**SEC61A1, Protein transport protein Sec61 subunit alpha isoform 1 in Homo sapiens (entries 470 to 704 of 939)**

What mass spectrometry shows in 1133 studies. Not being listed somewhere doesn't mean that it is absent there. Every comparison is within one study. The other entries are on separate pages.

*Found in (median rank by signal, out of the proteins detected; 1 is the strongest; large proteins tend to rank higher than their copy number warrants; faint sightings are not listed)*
- D283 Med cells; no. 2100 of 9600 (1 study)
- KM12L4a cells; no. 1600 of 5600 (1 study)
- embryonic stem cells; no. 1800 of 7100 (6 studies, 620 to 2300)
- brain organoids (Homo sapiens with Oropouche virus); no. 1600 of 5200 (1 study)
- HMC3 cells; no. 2000 of 8100 (2 studies, 1700 to 2300)
- skin; no. 1200 of 3200 (10 studies, middle half 660 to 1600)
- stem cell-derived cerebral organoids; no. 1700 of 5600 (1 study)
- ventricular zone; no. 1100 of 2600 (1 study)
- AsPC-1 cells; no. 1500 of 4600 (2 studies, 1200 to 1800)
- AMO-1 cells; no. 1600 of 5300 (1 study)
- breast; no. 1700 of 5900 (3 studies, 1300 to 2500)
- Huh7 cells (Homo sapiens with Poliovirus); no. 940 of 1800 (1 study)
- epidermal keratinocytes; no. 1300 of 3400 (2 studies, 410 to 2200)
- cortical plate; no. 1100 of 2600 (1 study)
- Panc 10.05 cells; no. 1700 of 5500 (1 study)
- LNCaP-abl cells; no. 980 of 1900 (1 study)
- Caco-2 cells (Homo sapiens with Severe acute respiratory syndrome coronavirus 2); no. 1600 of 5200 (3 studies, 1400 to 2800)
- HGEK-16 gingival keratinocytes (Homo sapiens with Aggregatibacter actinomycetemcomitans); no. 1300 of 3300 (1 study)
- HGEK-16 gingival keratinocytes (Homo sapiens with Aggregatibacter aphrophilus with Aggregatibacter actinomycetemcomitans); no. 1300 of 3300 (1 study)
- SeAx cells; no. 1400 of 3500 (1 study)
- LP-1 cells; no. 2100 of 8100 (1 study)
- blood; no. 1300 of 3400 (1 study)
- 92-1 cells; no. 1200 of 2900 (1 study)
- prostate tumor xenograft; no. 890 of 1500 (1 study)
- HGEK-16 gingival keratinocytes (Homo sapiens with Aggregatibacter aphrophilus); no. 1300 of 3300 (1 study)
- lymphoblastoid cells; no. 1400 of 3600 (2 studies, 1100 to 1700)
- memory T cells; no. 1700 of 5500 (1 study)
- urothelial cells (Homo sapiens with BK polyomavirus); no. 2000 of 7500 (1 study)
- thyroid gland; no. 1500 of 4100 (2 studies, 980 to 2000)
- PL45 cells; no. 1200 of 2500 (1 study)
- NB1 cells; no. 2100 of 8300 (2 studies, 400 to 3900)
- retinal pigment epithelium; no. 2000 of 7100 (1 study)
- SW1990 cells; no. 2000 of 7000 (1 study)
- MUTZ-3 cells; no. 1500 of 4200 (1 study)
- cardiac fibroblasts; no. 1300 of 3200 (2 studies, 1300 to 1400)
- Huh1 cells; no. 1800 of 5900 (2 studies, 1600 to 2100)
- HFF cells infected with parasites (Toxoplasma gondii with Homo sapiens); no. 1500 of 4000 (1 study)
- frontal lobe; no. 1300 of 3000 (1 study)
- HFFF-TERT fibroblasts (Homo sapiens with Vaccinia virus); no. 2000 of 6900 (2 studies, 1500 to 2500)
- urinary bladder; no. 1600 of 4600 (1 study)
- LM2 cells; no. 2100 of 7400 (1 study)
- naive B cells; no. 1400 of 3300 (2 studies, 1000 to 1700)
- CD4+CCR6+ T cells; no. 1700 of 5000 (1 study)
- paraganglioma; no. 1400 of 3500 (1 study)
- stem cell-derived cardiomyocyte aggregates; no. 1500 of 4000 (1 study)
- intestinal epithelial cell monolayers; no. 1800 of 5500 (1 study)
- Burkitt lymphoma tumor; no. 1700 of 4900 (1 study)
- ReN-derived astrocytes; no. 1200 of 2300 (1 study)
- femoral artery; no. 1500 of 3600 (1 study)
- 786-O cells; no. 1000 of 1600 (1 study)
- LM3 cells; no. 1800 of 5300 (1 study)
- VCaP cells; no. 2100 of 7100 (1 study)
- Ewing sarcoma cells; no. 2100 of 7300 (1 study)
- ovarian carcinoma; no. 1700 of 4400 (1 study)
- cortical organoids; no. 1800 of 4900 (4 studies, 970 to 2700)
- oral squamous cell carcinoma tissue; no. 1000 of 1700 (1 study)
- glomerulus; no. 1200 of 2300 (2 studies, 440 to 2000)
- HPDE cells; no. 1300 of 2500 (1 study)
- chronic lymphocytic leukemia cells; no. 1600 of 3800 (3 studies, 1100 to 2300)
- adipose-derived stem cells; no. 1400 of 3100 (1 study)
- HepaRG cells; no. 1200 of 2200 (3 studies, 1000 to 1200)
- Huh7 cells (Homo sapiens with MERS coronavirus); no. 2100 of 6900 (1 study)
- BT-20 cells; no. 2300 of 8100 (1 study)
- CD8+ T cells; no. 1300 of 2500 (2 studies, 950 to 1600)
- HFFF-TERT fibroblasts; no. 2100 of 6900 (2 studies, 1700 to 2600)
- BT12 cells; no. 1200 of 2400 (1 study)
- NCI-H1975 cells; no. 1400 of 3000 (1 study)
- urine; no. 1200 of 2300 (1 study)
- cardiac organoids; no. 1800 of 5000 (2 studies, 1400 to 2300)
- NBL-S cells; no. 1600 of 3900 (1 study)
- occipital artery; no. 1700 of 4200 (1 study)
- placenta; no. 1300 of 2500 (1 study)
- pelvis; no. 1900 of 5400 (1 study)
- MRC-5 cells; no. 1300 of 2400 (2 studies, 520 to 2100)
- bone marrow mesenchymal progenitor cells; no. 1600 of 3500 (1 study)
- pancreatic duct-like organoids; no. 1900 of 5200 (2 studies, 890 to 2900)
- osteoblasts; no. 2300 of 7100 (1 study)
- C1R cells; no. 1300 of 2200 (1 study)
- A549-ACE2 cells (Homo sapiens with Severe acute respiratory syndrome coronavirus 2); no. 2100 of 6000 (2 studies, 1200 to 3000)
- Hep3B2.1-7 cells; no. 2200 of 6600 (1 study)
- OECM-1 cells; no. 2200 of 6700 (1 study)
- SGBS preadipocytes; no. 1400 of 2600 (1 study)
- PeTa cells; no. 1700 of 3700 (1 study)
- macrophages; no. 1700 of 3600 (2 studies, 1400 to 1900)
- 293T cells (Homo sapiens with Severe acute respiratory syndrome coronavirus 2); no. 2400 of 7600 (1 study)
- 293T cells; no. 2000 of 5400 (2 studies, 1700 to 2300)
- A549-ACE2 cells; no. 2200 of 6000 (2 studies, 1300 to 3000)
- cerebellum; no. 1700 of 3700 (1 study)
- COR-L24 cells; no. 2600 of 8500 (1 study)
- diffuse intrinsic pontine glioma cells; no. 1400 of 2600 (1 study)
- HLE-B3 cells; no. 1900 of 4600 (1 study)
- brainstem organoids; no. 1500 of 3000 (1 study)
- activated CD4+ T cells; no. 1600 of 3400 (1 study)
- intrahepatic cholangiocarcinoma cell lines; no. 1500 of 2700 (1 study)
- pluripotent stem cell-derived neurons; no. 1800 of 4100 (1 study)
- cartilage chondrocytes; no. 1600 of 3100 (1 study)
- HBEC3-KT cells; no. 1900 of 4600 (1 study)
- pelvis bone marrow; no. 2100 of 5500 (1 study)
- K029A cells; no. 2300 of 6600 (1 study)
- germinal vesicle oocytes; no. 2200 of 6000 (1 study)
- RC-K8 cells; no. 2500 of 7800 (1 study)
- JSQ-3 cells; no. 1600 of 3300 (1 study)
- Ewing sarcoma xenograft tumors (Homo sapiens with Mus musculus); no. 2100 of 5600 (1 study)
- sputum; no. 1300 of 2000 (1 study)
- SQ20B cells; no. 1600 of 3200 (1 study)
- A549-hACE2 cells (Homo sapiens with Severe acute respiratory syndrome coronavirus 2); no. 2400 of 6700 (1 study)
- aortic valve; no. 1800 of 3800 (1 study)
- NCI-H1568 cells; no. 2500 of 7200 (1 study)
- colon submucosa/wall; no. 1600 of 3000 (1 study)
- CD3+ T cells; no. 1600 of 3100 (1 study)
- vertebra bone marrow; no. 2200 of 5400 (1 study)
- A549-hACE2 cells; no. 2400 of 6700 (1 study)
- bone marrow stromal stem cells; no. 1800 of 3700 (1 study)
- olfactory bulb; no. 1700 of 3300 (1 study)
- WPMY-1 cells; no. 1600 of 3100 (1 study)
- IMR-32 cells; no. 1700 of 3200 (1 study)
- umbilical cord blood; no. 1400 of 2200 (1 study)
- fibroblasts (Homo sapiens with Human betaherpesvirus 5); no. 2500 of 6900 (1 study)
- mature monocyte-derived dendritic cells (Homo sapiens with human herpesvirus 1); no. 1800 of 3800 (1 study)
- stem cell-derived islets; no. 2100 of 4700 (1 study)
- blood neutrophils; no. 1900 of 4100 (5 studies, 1600 to 2200)
- lung microvascular endothelial cells; no. 2100 of 4600 (1 study)
- VM-Cub-1 cells; no. 1500 of 2400 (1 study)
- low-grade serous ovarian cancer cells; no. 1800 of 3400 (1 study)
- intestine; no. 1600 of 2600 (1 study)
- SNU-423 cells; no. 2500 of 6600 (1 study)
- neutrophils; no. 1700 of 3000 (3 studies, 1400 to 1900)
- iPSC-derived cortical neurons; no. 2300 of 5500 (2 studies, 2000 to 2600)
- MelJuSo cells; no. 2200 of 5000 (2 studies, 740 to 3700)
- B cells; no. 2100 of 4400 (2 studies, 900 to 3300)
- subcutaneous adipose tissue; no. 2200 of 4800 (2 studies, 1700 to 2600)
- naive pluripotent stem cells; no. 2100 of 4300 (1 study)
- MKL-1 cells (Homo sapiens with Merkel cell polyomavirus); no. 2000 of 3900 (1 study)
- RT-112 cells; no. 1600 of 2600 (1 study)
- dental pulp stem cells; no. 2100 of 4400 (1 study)
- EGI-1 cells; no. 2400 of 5800 (1 study)
- trophoblast stem cells; no. 2100 of 4400 (1 study)
- tonsil; no. 1900 of 3600 (2 studies, 1100 to 2700)
- tumor; no. 2500 of 6200 (1 study)
- NALM-6 cells; no. 2900 of 8100 (1 study)
- epidermis; no. 1700 of 2600 (1 study)
- myocardium; no. 2500 of 6000 (1 study)
- NCI-H929 cells; no. 3000 of 8500 (1 study)
- NLF cells; no. 1900 of 3600 (1 study)
- 1321N1 cells; no. 3400 of 11000 (1 study)
- cerebral cortex; no. 2500 of 6100 (2 studies, 2200 to 2900)
- esophageal epithelium; no. 1600 of 2500 (1 study)
- Purkinje cells; no. 1900 of 3400 (1 study)
- visceral adipose tissue; no. 1600 of 2500 (1 study)
- telencephalic organoids; no. 2500 of 5900 (1 study)
- A549 cells (Homo sapiens with Severe acute respiratory syndrome coronavirus 2); no. 2400 of 5500 (2 studies, 1700 to 3200)
- naive T cells; no. 2400 of 5400 (1 study)
- SNU-C5 cells (Homo sapiens with Escherichia coli); no. 3200 of 9100 (1 study)
- CHLA-266 cells; no. 1700 of 2700 (1 study)
- T-ALL cells; no. 2300 of 4800 (2 studies, 670 to 4000)
- iPSC-derived retinal pigment epithelium; no. 2900 of 7600 (1 study)
- MOLT-4 cells; no. 2500 of 5600 (2 studies, 2100 to 3000)
- ABC-1 cells; no. 1900 of 3300 (1 study)
- embryoid bodies; no. 2900 of 7200 (1 study)
- HCCLM3 cells; no. 2600 of 5800 (1 study)
- medulloblastoma; no. 3000 of 7700 (2 studies, 2300 to 3800)
- kidney tubulointerstitium; no. 2900 of 6800 (1 study)
- cultured breast cell line; no. 2900 of 6900 (1 study)
- MCF7-TR cells; no. 2000 of 3100 (1 study)
- SNU-C5 cells; no. 3200 of 8000 (1 study)
- cervical squamous cell carcinoma cells; no. 2800 of 6300 (1 study)
- DAOY cells; no. 2700 of 5900 (2 studies, 760 to 4700)
- skeletal muscle; no. 2000 of 3000 (3 studies, 1500 to 2500)
- brainstem; no. 2300 of 4000 (1 study)
- mesangial cells; no. 3000 of 6800 (1 study)
- meninges; no. 2000 of 3100 (1 study)
- thymus; no. 2000 of 3100 (1 study)
- WaGa cells (Homo sapiens with Merkel cell polyomavirus); no. 2400 of 4200 (1 study)
- iris; no. 1900 of 2800 (1 study)
- induced regulatory T cells; no. 2200 of 3500 (1 study)
- skull bone marrow; no. 2400 of 4300 (1 study)
- JJN-3 cells; no. 3400 of 8400 (1 study)
- choroid plexus organoids; no. 3000 of 6300 (1 study)
- THP-1 macrophages (Homo sapiens with Vaccinia virus); no. 3200 of 7200 (1 study)
- A431/CCKBR cells; no. 2200 of 3500 (1 study)
- fibroblasts (Homo sapiens with human cytomegalovirus); no. 3100 of 6600 (1 study)
- heart; no. 2500 of 4300 (2 studies, 2300 to 2700)
- cancer cell lines; no. 3100 of 6600 (1 study)
- skull; no. 2500 of 4200 (2 studies, 1800 to 3200)
- colon cancer cells; no. 3100 of 6100 (1 study)
- iPSC-derived neural cells; no. 3600 of 8300 (1 study)
- osteosarcoma cells; no. 3300 of 7100 (1 study)
- HFFF-TERT fibroblasts (Homo sapiens with human cytomegalovirus); no. 3000 of 5800 (1 study)
- temporal cortex; no. 2900 of 5300 (1 study)
- soleus muscle; no. 3100 of 5800 (1 study)
- iPSC-derived dopaminergic neurons; no. 3800 of 8800 (1 study)
- right atrial appendage; no. 2500 of 3900 (1 study)
- vertebra; no. 3100 of 5700 (1 study)
- giant cell tumor of bone cells; no. 3400 of 7000 (1 study)
- MEL202 R625G-DEG cells; no. 3700 of 7900 (1 study)
- medulloblastoma tumor; no. 3800 of 8300 (1 study)
- oral squamous cell carcinoma; no. 2900 of 4600 (1 study)
- left ventricle; no. 3500 of 6700 (2 studies, 2100 to 4900)
- CD34+ hematopoietic stem/progenitor cells; no. 3600 of 7000 (1 study)
- neural progenitor cells; no. 3700 of 7300 (3 studies, 1200 to 4000)
- brain; no. 3200 of 5100 (3 studies, 2700 to 4300)
- ovarian clear cell carcinoma cells; no. 3700 of 6100 (1 study)
- substantia nigra; no. 3500 of 5200 (1 study)
- white matter; no. 4100 of 6900 (1 study)
- low-grade serous ovarian carcinoma cell lines; no. 3700 of 5500 (1 study)
- HaCaT cells (Homo sapiens with Human alphaherpesvirus 1); no. 3900 of 5800 (1 study)
- iPSC-derived neuronal cells; no. 4700 of 7600 (1 study)
- Flp-In T-REx 293 cells; no. 5300 of 8300 (1 study)

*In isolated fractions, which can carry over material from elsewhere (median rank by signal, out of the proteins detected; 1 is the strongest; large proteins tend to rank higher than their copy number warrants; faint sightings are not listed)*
- HEK293T cells, SEC61b-positive ER membrane vesicles; no. 32 of 1700 (1 study)
- PNT2 cells, membranes; no. 51 of 3000 (1 study)
- HT-1197 cells, amyloid fraction; no. 37 of 1500 (1 study)
- RT4 cells, amyloid fraction; no. 43 of 1300 (1 study)
- SHEP21N cells, membranes; no. 83 of 3200 (1 study)
- Caco-2 cells, membranes; no. 91 of 2600 (1 study)
- lung, extracellular vesicles; no. 85 of 1800 (1 study)
- RPMI 8226 cells, cell surface; no. 110 of 2900 (2 studies, 110 to 120)
- myeloma plasma cells, cell surface; no. 120 of 2000 (1 study)
- fibroblasts, mitochondria-enriched membranes; no. 140 of 3100 (1 study)
- myeloma cell lines, cell surface; no. 77 of 850 (1 study)
- induced pluripotent stem cells, mitochondria-enriched membranes; no. 150 of 3300 (1 study)
- glioblastoma cells, mitochondria-associated membranes; no. 230 of 7500 (1 study)
- SK-BR-3 cells, membranes; no. 140 of 2500 (1 study)
- HEK293F cells, microsomes; no. 170 of 3500 (1 study)
- HEK293T cells, lysosomes; no. 150 of 2700 (1 study)
- mammary epithelial cells, ribosomes; no. 96 of 880 (1 study)
- NGP cells, plasma membrane; no. 260 of 5500 (1 study)
- SH-SY5Y cells, extracellular neuromelanin-like granules; no. 150 of 1900 (1 study)
- melanoma cells, 80S monosomes; no. 57 of 250 (1 study)
- Kelly cells, plasma membrane; no. 220 of 3400 (1 study)
- pancreatic stellate cells, cell surface; no. 160 of 1800 (1 study)
- MRC-5 cells, membranes; no. 210 of 2800 (1 study)
- HEK293T cells, REEP5-positive ER membrane vesicles; no. 250 of 3700 (1 study)
- NLF cells, plasma membrane; no. 280 of 4300 (1 study)
- foreskin fibroblasts, cytoplasm; no. 330 of 5900 (1 study)
- IMR-90 cells, insoluble fraction; no. 370 of 7300 (1 study)